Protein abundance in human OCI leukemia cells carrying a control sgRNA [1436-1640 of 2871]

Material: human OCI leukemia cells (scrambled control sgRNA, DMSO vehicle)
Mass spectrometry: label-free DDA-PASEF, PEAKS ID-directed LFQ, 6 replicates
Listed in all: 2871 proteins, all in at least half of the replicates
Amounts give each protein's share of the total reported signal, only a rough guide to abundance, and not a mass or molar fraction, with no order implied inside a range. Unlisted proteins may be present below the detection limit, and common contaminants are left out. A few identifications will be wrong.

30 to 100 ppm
gene_name,protein_id,description
AAK1,Q2M2I8,AP2-associated protein kinase 1
AAMP,Q13685,Angio-associated migratory cell protein
ACAD9,Q9H845,"Complex I assembly factor ACAD9, mitochondrial"
ACO1,P21399,Cytoplasmic aconitate hydratase
ADSL,P30566,Adenylosuccinate lyase
AHCYL1,O43865,S-adenosylhomocysteine hydrolase-like protein 1
ALDH16A1,Q8IZ83,Aldehyde dehydrogenase family 16 member A1
ARAF,P10398,Serine/threonine-protein kinase A-Raf
ARFGAP2,Q8N6H7,ADP-ribosylation factor GTPase-activating protein 2
ARHGEF6,Q15052,Rho guanine nucleotide exchange factor 6
ARHGEF7,Q14155,Rho guanine nucleotide exchange factor 7
ARPP19,P56211,cAMP-regulated phosphoprotein 19
ATG7,O95352,Ubiquitin-like modifier-activating enzyme ATG7
ATP5MK,Q96IX5,"ATP synthase F(0) complex subunit k, mitochondrial"
ATP6V1C1,P21283,V-type proton ATPase subunit C 1
BACC1,Q8IXM2,BPTF-associated chromatin complex component 1
BTAF1,O14981,TATA-binding protein-associated factor 172
CARM1,Q86X55,Histone-arginine methyltransferase CARM1
CASP6,P55212,Caspase-6
CCDC12,Q8WUD4,Coiled-coil domain-containing protein 12
CCDC124,Q96CT7,Coiled-coil domain-containing protein 124
CCDC25,Q86WR0,Coiled-coil domain-containing protein 25
CCDC43,Q96MW1,Coiled-coil domain-containing protein 43
CCDC9,Q9Y3X0,Coiled-coil domain-containing protein 9
CD2AP,Q9Y5K6,CD2-associated protein
CDC20,Q12834,Cell division cycle protein 20 homolog
CDK1,P06493,Cyclin-dependent kinase 1
CDK12,Q9NYV4,Cyclin-dependent kinase 12
CEP170,Q5SW79,Centrosomal protein of 170 kDa
CHAF1B,Q13112,Chromatin assembly factor 1 subunit B
CHMP2B,Q9UQN3,Charged multivesicular body protein 2b
CHMP5,Q9NZZ3,Charged multivesicular body protein 5
CMAS,Q8NFW8,N-acylneuraminate cytidylyltransferase
CMC1,Q7Z7K0,COX assembly mitochondrial protein homolog
COA6,Q5JTJ3,Cytochrome c oxidase assembly factor 6 homolog
CPOX,P36551,"Oxygen-dependent coproporphyrinogen-III oxidase, mitochondrial"
CPSF2,Q9P2I0,Cleavage and polyadenylation specificity factor subunit 2
CPT2,P23786,"Carnitine O-palmitoyltransferase 2, mitochondrial"
CRTAP,O75718,Cartilage-associated protein
CSNK2A1,P68400,Casein kinase II subunit alpha
CSTF1,Q05048,Cleavage stimulation factor subunit 1
CTR9,Q6PD62,RNA polymerase-associated protein CTR9 homolog
DAZAP1,Q96EP5,DAZ-associated protein 1
DBNL,Q9UJU6,Drebrin-like protein
DDOST,P39656,Dolichyl-diphosphooligosaccharide--protein glycosyltransferase 48 kDa subunit
DDX50,Q9BQ39,ATP-dependent RNA helicase DDX50
DENR,O43583,Density-regulated protein
DNAAF10,Q96MX6,Dynein axonemal assembly factor 10
DNM1,Q05193,Dynamin-1
DTL,Q9NZJ0,Denticleless protein homolog
ECPAS,Q5VYK3,Proteasome adapter and scaffold protein ECM29
EEA1,Q15075,Early endosome antigen 1
EIF2B4,Q9UI10,Translation initiation factor eIF2B subunit delta
EIF3K,Q9UBQ5,Eukaryotic translation initiation factor 3 subunit K
ENSA,O43768,Alpha-endosulfine
EPB41,P11171,Protein 4.1
EPS15L1,Q9UBC2,Epidermal growth factor receptor substrate 15-like 1
ESYT1,Q9BSJ8,Extended synaptotagmin-1
EVL,Q9UI08,Ena/VASP-like protein
EXOSC2,Q13868,Exosome complex component RRP4
FANCI,Q9NVI1,Fanconi anemia group I protein
FHL3,Q13643,Four and a half LIM domains protein 3
FKBP15,Q5T1M5,FK506-binding protein 15
FLOT2,Q14254,Flotillin-2
FTO,Q9C0B1,Alpha-ketoglutarate-dependent dioxygenase FTO
G3BP2,Q9UN86,Ras GTPase-activating protein-binding protein 2
GATAD2A,Q86YP4,Transcriptional repressor p66-alpha
GATAD2B,Q8WXI9,Transcriptional repressor p66-beta
GCLM,P48507,Glutamate--cysteine ligase regulatory subunit
GGCT,O75223,Gamma-glutamylcyclotransferase
GINS2,Q9Y248,DNA replication complex GINS protein PSF2
GNAI2,P04899,Guanine nucleotide-binding protein G(i) subunit alpha-2
GRIPAP1,Q4V328,GRIP1-associated protein 1
GTF2B,Q00403,Transcription initiation factor IIB
GTF2F2,P13984,General transcription factor IIF subunit 2
HBS1L,Q9Y450,HBS1-like protein
HDDC3,Q8N4P3,"Guanosine-3',5'-bis(diphosphate) 3'-pyrophosphohydrolase MESH1"
HDGFL2,Q7Z4V5,Hepatoma-derived growth factor-related protein 2
HMGCL,P35914,"Hydroxymethylglutaryl-CoA lyase, mitochondrial"
HMGN4,O00479,High mobility group nucleosome-binding domain-containing protein 4
HSPBP1,Q9NZL4,Hsp70-binding protein 1
IK,Q13123,Protein Red
IKBKG,Q9Y6K9,NF-kappa-B essential modulator
INCENP,Q9NQS7,Inner centromere protein
IPO4,Q8TEX9,Importin-4
ITSN2,Q9NZM3,Intersectin-2
JPT2,Q9H910,Jupiter microtubule associated homolog 2
KDM3B,Q7LBC6,Lysine-specific demethylase 3B
KIF22,Q14807,Kinesin-like protein KIF22
KIF2A,O00139,Kinesin-like protein KIF2A
KIFC1,Q9BW19,Kinesin-like protein KIFC1
LARP4,Q71RC2,La-related protein 4
LGALS8,O00214,Galectin-8
MAGED2,Q9UNF1,Melanoma-associated antigen D2
MAPK1,P28482,Mitogen-activated protein kinase 1
MAT1A,Q00266,S-adenosylmethionine synthase isoform type-1
MCCC1,Q96RQ3,"Methylcrotonoyl-CoA carboxylase subunit alpha, mitochondrial"
MOB3A,Q96BX8,MOB kinase activator 3A
MRE11,P49959,Double-strand break repair protein MRE11
MYBBP1A,Q9BQG0,Myb-binding protein 1A
MYO18A,Q92614,Unconventional myosin-XVIIIa
NAXE,Q8NCW5,NAD(P)H-hydrate epimerase
NCF1C,A8MVU1,Putative neutrophil cytosol factor 1C
NDUFA10,O95299,"NADH dehydrogenase [ubiquinone] 1 alpha subcomplex subunit 10, mitochondrial"
NDUFA8,P51970,NADH dehydrogenase [ubiquinone] 1 alpha subcomplex subunit 8
NFYC,Q13952,Nuclear transcription factor Y subunit gamma
NISCH,Q9Y2I1,Nischarin
NOC3L,Q8WTT2,Nucleolar complex protein 3 homolog
NOL9,Q5SY16,Polynucleotide 5'-hydroxyl-kinase NOL9
NOMO2,Q5JPE7,BOS complex subunit NOMO2
NRBP1,Q9UHY1,Nuclear receptor-binding protein
OGFR,Q9NZT2,Opioid growth factor receptor
OSBP,P22059,Oxysterol-binding protein 1
OTUD6B,Q8N6M0,Deubiquitinase OTUD6B
OXCT1,P55809,"Succinyl-CoA:3-ketoacid coenzyme A transferase 1, mitochondrial"
OXSR1,O95747,Serine/threonine-protein kinase OSR1
P4HA1,P13674,Prolyl 4-hydroxylase subunit alpha-1
PAFAH1B1,P43034,Platelet-activating factor acetylhydrolase IB subunit beta
PDE12,Q6L8Q7,"2',5'-phosphodiesterase 12"
PDHA1,P08559,"Pyruvate dehydrogenase E1 component subunit alpha, somatic form, mitochondrial"
PIN1,Q13526,Peptidyl-prolyl cis-trans isomerase NIMA-interacting 1
PIP4K2A,P48426,Phosphatidylinositol 5-phosphate 4-kinase type-2 alpha
PITPNB,P48739,Phosphatidylinositol transfer protein beta isoform
PLOD3,O60568,Multifunctional procollagen lysine hydroxylase and glycosyltransferase LH3
PM20D2,Q8IYS1,Xaa-Arg dipeptidase
PNO1,Q9NRX1,RNA-binding protein PNO1
POGLUT3,Q7Z4H8,Protein O-glucosyltransferase 3
POLR1E,Q9GZS1,DNA-directed RNA polymerase I subunit RPA49
POLR2A,P24928,DNA-directed RNA polymerase II subunit RPB1
POMP,Q9Y244,Proteasome maturation protein
PPA2,Q9H2U2,"Inorganic pyrophosphatase 2, mitochondrial"
PPP1R8,Q12972,Nuclear inhibitor of protein phosphatase 1
PRAM1,Q96QH2,PML-RARA-regulated adapter molecule 1
PRPS2,P11908,Ribose-phosphate pyrophosphokinase 2
PSMD2,Q13200,26S proteasome non-ATPase regulatory subunit 2
PSMD4,P55036,26S proteasome non-ATPase regulatory subunit 4
PUS1,Q9Y606,Pseudouridylate synthase 1 homolog
QKI,Q96PU8,KH domain-containing RNA-binding protein QKI
RAB21,Q9UL25,Ras-related protein Rab-21
RAB5C,P51148,Ras-related protein Rab-5C
RALYL,Q86SE5,RNA-binding Raly-like protein
RAP1GDS1,P52306,Rap1 GTPase-GDP dissociation stimulator 1
RASA3,Q14644,Ras GTPase-activating protein 3
RB1,P06400,Retinoblastoma-associated protein
RBBP6,Q7Z6E9,E3 ubiquitin-protein ligase RBBP6
RBM34,P42696,RNA-binding protein 34
RBM4,Q9BWF3,RNA-binding protein 4
RBM8A,Q9Y5S9,RNA-binding protein 8A
RGPD2,P0DJD1,RANBP2-like and GRIP domain-containing protein 2
RGPD4,Q7Z3J3,RanBP2-like and GRIP domain-containing protein 4
RGS10,O43665,Regulator of G-protein signaling 10
RNMT,O43148,mRNA cap guanine-N(7) methyltransferase
RPRD1B,Q9NQG5,Regulation of nuclear pre-mRNA domain-containing protein 1B
RRP8,O43159,Ribosomal RNA-processing protein 8
SAR1A,Q9NR31,Small COPII coat GTPase SAR1A
SEC11A,P67812,Signal peptidase complex catalytic subunit SEC11A
SEC24D,O94855,Protein transport protein Sec24D
SEPTIN2,Q15019,Septin-2
SH3GLB1,Q9Y371,Endophilin-B1
SH3KBP1,Q96B97,SH3 domain-containing kinase-binding protein 1
SIN3A,Q96ST3,Paired amphipathic helix protein Sin3a
SIRPA,P78324,Tyrosine-protein phosphatase non-receptor type substrate 1
SLC25A24,Q6NUK1,Mitochondrial adenyl nucleotide antiporter SLC25A24
SLC25A4,P12235,ADP/ATP translocase 1
SMARCC2,Q8TAQ2,SWI/SNF complex subunit SMARCC2
SPAG7,O75391,Sperm-associated antigen 7
SRP19,P09132,Signal recognition particle 19 kDa protein
SRRT,Q9BXP5,Serrate RNA effector molecule homolog
SRSF11,Q05519,Serine/arginine-rich splicing factor 11
STOM,P27105,Stomatin
SUPT4H1,P63272,Transcription elongation factor SPT4
SYAP1,Q96A49,Synapse-associated protein 1
SZRD1,Q7Z422,SUZ RNA-binding domain-containing
TAOK3,Q9H2K8,Serine/threonine-protein kinase TAO3
TBL2,Q9Y4P3,Transducin beta-like protein 2
TGFB1,P01137,Transforming growth factor beta-1 proprotein
TIPRL,O75663,TIP41-like protein
TM9SF3,Q9HD45,Transmembrane 9 superfamily member 3
TOMM34,Q15785,Mitochondrial import receptor subunit TOM34
TRAP1,Q12931,"Heat shock protein 75 kDa, mitochondrial"
TRIP4,Q15650,Activating signal cointegrator 1
TSR1,Q2NL82,Pre-rRNA-processing protein TSR1 homolog
TUBG1,P23258,Tubulin gamma-1 chain
U2SURP,O15042,U2 snRNP-associated SURP motif-containing protein
UBA3,Q8TBC4,NEDD8-activating enzyme E1 catalytic subunit
UBA5,Q9GZZ9,Ubiquitin-like modifier-activating enzyme 5
UBA6,A0AVT1,Ubiquitin-like modifier-activating enzyme 6
UBE2Q1,Q7Z7E8,Ubiquitin-conjugating enzyme E2 Q1
UFD1,Q92890,Ubiquitin recognition factor in ER-associated degradation protein 1
UQCRB,P14927,Cytochrome b-c1 complex subunit 7
USP4,Q13107,Ubiquitin carboxyl-terminal hydrolase 4
UTP15,Q8TED0,U3 small nucleolar RNA-associated protein 15 homolog
UTP18,Q9Y5J1,U3 small nucleolar RNA-associated protein 18 homolog
UTP6,Q9NYH9,U3 small nucleolar RNA-associated protein 6 homolog
VAMP8,Q9BV40,Vesicle-associated membrane protein 8
WDHD1,O75717,WD repeat and HMG-box DNA-binding protein 1
XAGE1A,Q9HD64,X antigen family member 1
XPO7,Q9UIA9,Exportin-7
XRN2,Q9H0D6,5'-3' exoribonuclease 2
ZC3H13,Q5T200,Zinc finger CCCH domain-containing protein 13
ZC3H18,Q86VM9,Zinc finger CCCH domain-containing protein 18
ZFP36L2,P47974,mRNA decay activator protein ZFP36L2
ZNF143,P52747,Zinc finger protein 143
ZNF280C,Q8ND82,Zinc finger protein 280C
ZRANB2,O95218,Zinc finger Ran-binding domain-containing protein 2